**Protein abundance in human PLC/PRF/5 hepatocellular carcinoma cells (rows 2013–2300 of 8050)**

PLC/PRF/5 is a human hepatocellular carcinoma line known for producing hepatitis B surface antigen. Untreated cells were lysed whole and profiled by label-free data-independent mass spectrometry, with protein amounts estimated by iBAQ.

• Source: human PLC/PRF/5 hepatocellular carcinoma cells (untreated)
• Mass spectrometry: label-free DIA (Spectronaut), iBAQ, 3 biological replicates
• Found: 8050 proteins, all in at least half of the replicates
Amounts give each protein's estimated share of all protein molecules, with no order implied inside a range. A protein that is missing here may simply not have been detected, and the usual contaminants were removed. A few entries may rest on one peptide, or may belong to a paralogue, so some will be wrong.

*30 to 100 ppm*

| gene | accession | protein |
| --- | --- | --- |
| AARSD1 | Q9BTE6 | Alanyl-tRNA editing protein Aarsd1 |
| ABHD12 | Q8N2K0 | Lysophosphatidylserine lipase ABHD12 |
| ABHD17B | Q5VST6 | Alpha/beta hydrolase domain-containing protein 17B |
| ACACA | Q13085 | Acetyl-CoA carboxylase 1 |
| ADAM10 | O14672 | Disintegrin and metalloproteinase domain-containing protein 10 |
| ADD3 | Q9UEY8 | Gamma-adducin |
| ADH1C | P00326 | Alcohol dehydrogenase 1C |
| ADISSP | Q9GZN8 | Adipose-secreted signaling protein |
| ADPRS | Q9NX46 | ADP-ribosylhydrolase ARH3 |
| AGFG2 | O95081 | Arf-GAP domain and FG repeat-containing protein 2 |
| AHCYL1 | O43865 | S-adenosylhomocysteine hydrolase-like protein 1 |
| AIDA | Q96BJ3 | Axin interactor, dorsalization-associated protein |
| AMPD2 | Q01433 | AMP deaminase 2 |
| ANAPC7 | Q9UJX3 | Anaphase-promoting complex subunit 7 |
| AP1B1 | Q10567 | AP-1 complex subunit beta-1 |
| AP1S1 | P61966 | AP-1 complex subunit sigma-1A |
| AP3B1 | O00203 | AP-3 complex subunit beta-1 |
| APIP | Q96GX9 | Methylthioribulose-1-phosphate dehydratase |
| ARFGAP2 | Q8N6H7 | ADP-ribosylation factor GTPase-activating protein 2 |
| ARGLU1 | Q9NWB6 | Arginine and glutamate-rich protein 1 |
| ARMC6 | Q6NXE6 | Armadillo repeat-containing protein 6 |
| ARMT1 | Q9H993 | Damage-control phosphatase ARMT1 |
| ATG16L1 | Q676U5 | Autophagy-related protein 16-1 |
| ATP2B1 | P20020 | Plasma membrane calcium-transporting ATPase 1 |
| ATP6V1B1 | P15313 | V-type proton ATPase subunit B, kidney isoform |
| ATXN10 | Q9UBB4 | Ataxin-10 |
| BCAT2 | O15382 | Branched-chain-amino-acid aminotransferase, mitochondrial |
| BET1 | O15155 | BET1 homolog |
| BPHL | Q86WA6 | Serine hydrolase BPHL |
| BRI3BP | Q8WY22 | BRI3-binding protein |
| BROX | Q5VW32 | BRO1 domain-containing protein BROX |
| BUD23 | O43709 | 18S rRNA (guanine-N(7))-methyltransferase |
| BYSL | Q13895 | Bystin |
| C19orf53 | Q9UNZ5 | Leydig cell tumor 10 kDa protein homolog |
| CCS | O14618 | Copper chaperone for superoxide dismutase |
| CDA | P32320 | Cytidine deaminase |
| CDK11B | P21127 | Cyclin-dependent kinase 11B |
| CGN | Q9P2M7 | Cingulin |
| CHEK1 | O14757 | Serine/threonine-protein kinase Chk1 |
| CKS2 | P33552 | Cyclin-dependent kinases regulatory subunit 2 |
| CLIP1 | P30622 | CAP-Gly domain-containing linker protein 1 |
| CLPB | Q9H078 | Mitochondrial disaggregase |
| CMBL | Q96DG6 | Carboxymethylenebutenolidase homolog |
| CNIH4 | Q9P003 | Protein cornichon homolog 4 |
| COPS3 | Q9UNS2 | COP9 signalosome complex subunit 3 |
| CORO7 | P57737 | Coronin-7 |
| COX7A2L | O14548 | Cytochrome c oxidase subunit 7A2-like, mitochondrial |
| COX7C | P15954 | Cytochrome c oxidase subunit 7C, mitochondrial |
| CPPED1 | Q9BRF8 | Serine/threonine-protein phosphatase CPPED1 |
| CRK | P46108 | Adapter molecule crk |
| CSNK1A1 | P48729 | Casein kinase I isoform alpha |
| CSNK1D | P48730 | Casein kinase I isoform delta |
| CSRP1 | P21291 | Cysteine and glycine-rich protein 1 |
| CTH | P32929 | Cystathionine gamma-lyase |
| CUL4B | Q13620 | Cullin-4B |
| CYFIP1 | Q7L576 | Cytoplasmic FMR1-interacting protein 1 |
| CYP24A1 | Q07973 | 1,25-dihydroxyvitamin D(3) 24-hydroxylase, mitochondrial |
| CZIB | Q9NWV4 | CXXC motif containing zinc binding protein |
| DCUN1D1 | Q96GG9 | DCN1-like protein 1 |
| DDX43 | Q9NXZ2 | Probable ATP-dependent RNA helicase DDX43 |
| DHX30 | Q7L2E3 | ATP-dependent RNA helicase DHX30 |
| DNAJC11 | Q9NVH1 | DnaJ homolog subfamily C member 11 |
| DNASE2 | O00115 | Deoxyribonuclease-2-alpha |
| DNPEP | Q9ULA0 | Aspartyl aminopeptidase |
| DR1 | Q01658 | Protein Dr1 |
| DRG2 | P55039 | Developmentally-regulated GTP-binding protein 2 |
| ECPAS | Q5VYK3 | Proteasome adapter and scaffold protein ECM29 |
| EDC3 | Q96F86 | Enhancer of mRNA-decapping protein 3 |
| EEA1 | Q15075 | Early endosome antigen 1 |
| EGFR | P00533 | Epidermal growth factor receptor |
| EIF2S3B | Q2VIR3 | Eukaryotic translation initiation factor 2 subunit 3B |
| ELMOD2 | Q8IZ81 | ELMO domain-containing protein 2 |
| EXOC7 | Q9UPT5 | Exocyst complex component 7 |
| EXOSC4 | Q9NPD3 | Exosome complex component RRP41 |
| EXOSC6 | Q5RKV6 | Exosome complex component MTR3 |
| FAM3C | Q92520 | Protein FAM3C |
| FAM98B | Q52LJ0 | Protein FAM98B |
| FIP1L1 | Q6UN15 | Pre-mRNA 3'-end-processing factor FIP1 |
| FIS1 | Q9Y3D6 | Mitochondrial fission 1 protein |
| FKBP14 | Q9NWM8 | Peptidyl-prolyl cis-trans isomerase FKBP14 |
| FNDC3B | Q53EP0 | Fibronectin type III domain-containing protein 3B |
| FTL | P02792 | Ferritin light chain |
| FUCA1 | P04066 | Tissue alpha-L-fucosidase |
| GHITM | Q9H3K2 | Growth hormone-inducible transmembrane protein |
| GLDC | P23378 | Glycine dehydrogenase (decarboxylating), mitochondrial |
| GPKOW | Q92917 | G-patch domain and KOW motifs-containing protein |
| GTF2B | Q00403 | Transcription initiation factor IIB |
| HAUS4 | Q9H6D7 | HAUS augmin-like complex subunit 4 |
| HCFC1 | P51610 | Host cell factor 1 |
| HDGFL2 | Q7Z4V5 | Hepatoma-derived growth factor-related protein 2 |
| HDHD5 | Q9BXW7 | Haloacid dehalogenase-like hydrolase domain-containing 5 |
| HK1 | P19367 | Hexokinase-1 |
| HMGN1 | P05114 | Non-histone chromosomal protein HMG-14 |
| HSPA13 | P48723 | Heat shock 70 kDa protein 13 |
| HSPA4L | O95757 | Heat shock 70 kDa protein 4L |
| HUWE1 | Q7Z6Z7 | E3 ubiquitin-protein ligase HUWE1 |
| ILKAP | Q9H0C8 | Integrin-linked kinase-associated serine/threonine phosphatase 2C |
| IMP3 | Q9NV31 | U3 small nucleolar ribonucleoprotein protein IMP3 |
| IRGQ | Q8WZA9 | Immunity-related GTPase family Q protein |
| KCTD14 | Q9BQ13 | BTB/POZ domain-containing protein KCTD14 |
| KRT20 | P35900 | Keratin, type I cytoskeletal 20 |
| LACTB | P83111 | Serine beta-lactamase-like protein LACTB, mitochondrial |
| LACTB2 | Q53H82 | Endoribonuclease LACTB2 |
| LARP4B | Q92615 | La-related protein 4B |
| LUC7L3 | O95232 | Luc7-like protein 3 |
| LYRM4 | Q9HD34 | LYR motif-containing protein 4 |
| LZIC | Q8WZA0 | Protein LZIC |
| M6PR | P20645 | Cation-dependent mannose-6-phosphate receptor |
| MAD2L1 | Q13257 | Mitotic spindle assembly checkpoint protein MAD2A |
| MAGEA6 | P43360 | Melanoma-associated antigen 6 |
| MAIP1 | Q8WWC4 | m-AAA protease-interacting protein 1, mitochondrial |
| MANF | P55145 | Mesencephalic astrocyte-derived neurotrophic factor |
| MAP2K3 | P46734 | Dual specificity mitogen-activated protein kinase kinase 3 |
| MAVS | Q7Z434 | Mitochondrial antiviral-signaling protein |
| MCRIP1 | C9JLW8 | Mapk-regulated corepressor-interacting protein 1 |
| MEMO1 | Q9Y316 | Protein MEMO1 |
| METAP1 | P53582 | Methionine aminopeptidase 1 |
| MGMT | P16455 | Methylated-DNA--protein-cysteine methyltransferase |
| MIEF1 | L0R8F8 | Mitochondrial ribosome and complex I assembly factor AltMIEF1 |
| MISP | Q8IVT2 | Mitotic interactor and substrate of PLK1 |
| MKI67 | P46013 | Proliferation marker protein Ki-67 |
| MMUT | P22033 | Methylmalonyl-CoA mutase, mitochondrial |
| MPI | P34949 | Mannose-6-phosphate isomerase |
| MRI1 | Q9BV20 | Methylthioribose-1-phosphate isomerase |
| MRPL18 | Q9H0U6 | Large ribosomal subunit protein uL18m |
| MRPL28 | Q13084 | Large ribosomal subunit protein bL28m |
| MRPL47 | Q9HD33 | Large ribosomal subunit protein uL29m |
| MRPL54 | Q6P161 | Large ribosomal subunit protein mL54 |
| MRPS11 | P82912 | Small ribosomal subunit protein uS11m |
| MRPS15 | P82914 | Small ribosomal subunit protein uS15m |
| MRPS16 | Q9Y3D3 | Small ribosomal subunit protein bS16m |
| MRPS2 | Q9Y399 | Small ribosomal subunit protein uS2m |
| MRPS24 | Q96EL2 | Small ribosomal subunit protein uS3m |
| MRPS25 | P82663 | Small ribosomal subunit protein mS25 |
| MRPS31 | Q92665 | Small ribosomal subunit protein mS31 |
| MRPS9 | P82933 | Small ribosomal subunit protein uS9m |
| MTHFD1L | Q6UB35 | Monofunctional C1-tetrahydrofolate synthase, mitochondrial |
| MTHFS | P49914 | 5-formyltetrahydrofolate cyclo-ligase |
| MTX2 | O75431 | Metaxin-2 |
| MYADM | Q96S97 | Myeloid-associated differentiation marker |
| NAE1 | Q13564 | NEDD8-activating enzyme E1 regulatory subunit |
| NAT14 | Q8WUY8 | Probable N-acetyltransferase 14 |
| NCOA5 | Q9HCD5 | Nuclear receptor coactivator 5 |
| NCSTN | Q92542 | Nicastrin |
| NDUFA10 | O95299 | NADH dehydrogenase [ubiquinone] 1 alpha subcomplex subunit 10, mitochondrial |
| NDUFAB1 | O14561 | Acyl carrier protein, mitochondrial |
| NDUFB5 | O43674 | NADH dehydrogenase [ubiquinone] 1 beta subcomplex subunit 5, mitochondrial |
| NDUFC2 | O95298 | NADH dehydrogenase [ubiquinone] 1 subunit C2 |
| NDUFS6 | O75380 | NADH dehydrogenase [ubiquinone] iron-sulfur protein 6, mitochondrial |
| NELFE | P18615 | Negative elongation factor E |
| NHLRC2 | Q8NBF2 | NHL repeat-containing protein 2 |
| NIPSNAP2 | O75323 | Protein NipSnap homolog 2 |
| NLRP2 | Q9NX02 | NACHT, LRR and PYD domains-containing protein 2 |
| NME3 | Q13232 | Nucleoside diphosphate kinase 3 |
| NNMT | P40261 | Nicotinamide N-methyltransferase |
| NOL6 | Q9H6R4 | Nucleolar protein 6 |
| NOLC1 | Q14978 | Nucleolar and coiled-body phosphoprotein 1 |
| NRAS | P01111 | GTPase NRas |
| NUBP1 | P53384 | Cytosolic Fe-S cluster assembly factor NUBP1 |
| NUCB2 | P80303 | Nucleobindin-2 |
| NUP37 | Q8NFH4 | Nucleoporin Nup37 |
| NUP50 | Q9UKX7 | Nuclear pore complex protein Nup50 |
| NUP54 | Q7Z3B4 | Nucleoporin p54 |
| ORMDL2 | Q53FV1 | ORM1-like protein 2 |
| OXSR1 | O95747 | Serine/threonine-protein kinase OSR1 |
| PACSIN3 | Q9UKS6 | Protein kinase C and casein kinase substrate in neurons protein 3 |
| PAK1 | Q13153 | Serine/threonine-protein kinase PAK 1 |
| PAPOLA | P51003 | Poly(A) polymerase alpha |
| PAPSS2 | O95340 | Bifunctional 3'-phosphoadenosine 5'-phosphosulfate synthase 2 |
| PBK | Q96KB5 | Lymphokine-activated killer T-cell-originated protein kinase |
| PCCB | P05166 | Propionyl-CoA carboxylase beta chain, mitochondrial |
| PCLAF | Q15004 | PCNA-associated factor |
| PCYT2 | Q99447 | Ethanolamine-phosphate cytidylyltransferase |
| PDE6D | O43924 | Retinal rod rhodopsin-sensitive cGMP 3',5'-cyclic phosphodiesterase subunit delta |
| PDHX | O00330 | Pyruvate dehydrogenase protein X component, mitochondrial |
| PDZK1 | Q5T2W1 | Na(+)/H(+) exchange regulatory cofactor NHE-RF3 |
| PEF1 | Q9UBV8 | Peflin |
| PELP1 | Q8IZL8 | Proline-, glutamic acid- and leucine-rich protein 1 |
| PFDN5 | Q99471 | Prefoldin subunit 5 |
| PFKP | Q01813 | ATP-dependent 6-phosphofructokinase, platelet type |
| PHLDA1 | Q8WV24 | Pleckstrin homology-like domain family A member 1 |
| PIGK | Q92643 | GPI-anchor transamidase |
| PIGS | Q96S52 | GPI-anchor transamidase component PIGS |
| PIGT | Q969N2 | GPI-anchor transamidase component PIGT |
| PLBD1 | Q6P4A8 | Phospholipase B-like 1 |
| PNO1 | Q9NRX1 | RNA-binding protein PNO1 |
| POGLUT1 | Q8NBL1 | Protein O-glucosyltransferase 1 |
| POGLUT2 | Q6UW63 | Protein O-glucosyltransferase 2 |
| POGLUT3 | Q7Z4H8 | Protein O-glucosyltransferase 3 |
| POLR2B | P30876 | DNA-directed RNA polymerase II subunit RPB2 |
| PPAT | Q06203 | Amidophosphoribosyltransferase |
| PPHLN1 | Q8NEY8 | Periphilin-1 |
| PPIC | P45877 | Peptidyl-prolyl cis-trans isomerase C |
| PPM1B | O75688 | Protein phosphatase 1B |
| PPP1R12A | O14974 | Protein phosphatase 1 regulatory subunit 12A |
| PPP1R13L | Q8WUF5 | RelA-associated inhibitor |
| PRAF2 | O60831 | PRA1 family protein 2 |
| PREP | P48147 | Prolyl endopeptidase |
| PRKACA | P17612 | cAMP-dependent protein kinase catalytic subunit alpha |
| PRPF31 | Q8WWY3 | U4/U6 small nuclear ribonucleoprotein Prp31 |
| PRPSAP2 | O60256 | Phosphoribosyl pyrophosphate synthase-associated protein 2 |
| PRRC2C | Q9Y520 | Protein PRRC2C |
| PSMD10 | O75832 | 26S proteasome non-ATPase regulatory subunit 10 |
| PSMF1 | Q92530 | Proteasome inhibitor PI31 subunit |
| PSMG3 | Q9BT73 | Proteasome assembly chaperone 3 |
| PTBP3 | O95758 | Polypyrimidine tract-binding protein 3 |
| PWP1 | Q13610 | Periodic tryptophan protein 1 homolog |
| RAB11B | Q15907 | Ras-related protein Rab-11B |
| RAB35 | Q15286 | Ras-related protein Rab-35 |
| RAB3GAP2 | Q9H2M9 | Rab3 GTPase-activating protein non-catalytic subunit |
| RAB5B | P61020 | Ras-related protein Rab-5B |
| RABL6 | Q3YEC7 | Rab-like protein 6 |
| RANBP3 | Q9H6Z4 | Ran-binding protein 3 |
| RAP1A | P62834 | Ras-related protein Rap-1A |
| RBBP9 | O75884 | Serine hydrolase RBBP9 |
| RBM10 | P98175 | RNA-binding protein 10 |
| RBM17 | Q96I25 | Splicing factor 45 |
| RBM25 | P49756 | RNA-binding protein 25 |
| RBM28 | Q9NW13 | RNA-binding protein 28 |
| RBM47 | A0AV96 | RNA-binding protein 47 |
| RCN2 | Q14257 | Reticulocalbin-2 |
| RDH10 | Q8IZV5 | Retinol dehydrogenase 10 |
| RETSAT | Q6NUM9 | All-trans-retinol 13,14-reductase |
| RFC3 | P40938 | Replication factor C subunit 3 |
| RHOC | P08134 | Rho-related GTP-binding protein RhoC |
| RHOG | P84095 | Rho-related GTP-binding protein RhoG |
| RIDA | P52758 | 2-iminobutanoate/2-iminopropanoate deaminase |
| RNMT | O43148 | mRNA cap guanine-N(7) methyltransferase |
| RPP25 | Q9BUL9 | Ribonuclease P protein subunit p25 |
| RRP12 | Q5JTH9 | RRP12-like protein |
| RSL24D1 | Q9UHA3 | Probable ribosome biogenesis protein RLP24 |
| RTL8C | A6ZKI3 | Retrotransposon Gag-like protein 8C |
| SACM1L | Q9NTJ5 | Phosphatidylinositol-3-phosphatase SAC1 |
| SAMHD1 | Q9Y3Z3 | Deoxynucleoside triphosphate triphosphohydrolase SAMHD1 |
| SCARB1 | Q8WTV0 | Scavenger receptor class B member 1 |
| SCYL1 | Q96KG9 | N-terminal kinase-like protein |
| SEC11C | Q9BY50 | Signal peptidase complex catalytic subunit SEC11C |
| SEC23B | Q15437 | Protein transport protein Sec23B |
| SEC24A | O95486 | Protein transport protein Sec24A |
| SEC24B | O95487 | Protein transport protein Sec24B |
| SH3GLB2 | Q9NR46 | Endophilin-B2 |
| SLC25A22 | Q9H936 | Mitochondrial glutamate carrier 1 |
| SLC39A14 | Q15043 | Metal cation symporter ZIP14 |
| SLK | Q9H2G2 | STE20-like serine/threonine-protein kinase |
| SLX9 | Q9NSI2 | Ribosome biogenesis protein SLX9 homolog |
| SNAP23 | O00161 | Synaptosomal-associated protein 23 |
| SNAPIN | O95295 | SNARE-associated protein Snapin |
| SNF8 | Q96H20 | Vacuolar-sorting protein SNF8 |
| SNX1 | Q13596 | Sorting nexin-1 |
| SNX9 | Q9Y5X1 | Sorting nexin-9 |
| SON | P18583 | Protein SON |
| SOX13 | Q9UN79 | Transcription factor SOX-13 |
| SPAG9 | O60271 | C-Jun-amino-terminal kinase-interacting protein 4 |
| SSH3 | Q8TE77 | Protein phosphatase Slingshot homolog 3 |
| SSU72 | Q9NP77 | RNA polymerase II subunit A C-terminal domain phosphatase SSU72 |
| STUB1 | Q9UNE7 | E3 ubiquitin-protein ligase CHIP |
| SVBP | Q8N300 | Small vasohibin-binding protein |
| SWAP70 | Q9UH65 | Switch-associated protein 70 |
| THOP1 | P52888 | Thimet oligopeptidase |
| TIGAR | Q9NQ88 | Fructose-2,6-bisphosphatase TIGAR |
| TIMM9 | Q9Y5J7 | Mitochondrial import inner membrane translocase subunit Tim9 |
| TMEM160 | Q9NX00 | Transmembrane protein 160 |
| TMEM43 | Q9BTV4 | Transmembrane protein 43 |
| TMUB1 | Q9BVT8 | Transmembrane and ubiquitin-like domain-containing protein 1 |
| TOR1AIP1 | Q5JTV8 | Torsin-1A-interacting protein 1 |
| TRA2A | Q13595 | Transformer-2 protein homolog alpha |
| TRIM11 | Q96F44 | E3 ubiquitin-protein ligase TRIM11 |
| TRIP13 | Q15645 | Pachytene checkpoint protein 2 homolog |
| TRIR | Q9BQ61 | Telomerase RNA component interacting RNase |
| TUBB2B | Q9BVA1 | Tubulin beta-2B chain |
| TUBB4A | P04350 | Tubulin beta-4A chain |
| UBA3 | Q8TBC4 | NEDD8-activating enzyme E1 catalytic subunit |
| UBAC2 | Q8NBM4 | Ubiquitin-associated domain-containing protein 2 |
| UBE2R2 | Q712K3 | Ubiquitin-conjugating enzyme E2 R2 |
| UBE2S | Q16763 | Ubiquitin-conjugating enzyme E2 S |
| UPP1 | Q16831 | Uridine phosphorylase 1 |
| URI1 | O94763 | Unconventional prefoldin RPB5 interactor 1 |
| USP10 | Q14694 | Ubiquitin carboxyl-terminal hydrolase 10 |
| USP15 | Q9Y4E8 | Ubiquitin carboxyl-terminal hydrolase 15 |
| USP39 | Q53GS9 | Ubiquitin carboxyl-terminal hydrolase 39 |
| UTP14A | Q9BVJ6 | U3 small nucleolar RNA-associated protein 14 homolog A |
| VAV2 | P52735 | Guanine nucleotide exchange factor VAV2 |
| VPS36 | Q86VN1 | Vacuolar protein-sorting-associated protein 36 |
| WDR82 | Q6UXN9 | WD repeat-containing protein 82 |
| YIF1B | Q5BJH7 | Protein YIF1B |
| YRDC | Q86U90 | Threonylcarbamoyl-AMP synthase |
| ZFR | Q96KR1 | Zinc finger RNA-binding protein |
| ZNF692 | Q9BU19 | Zinc finger protein 692 |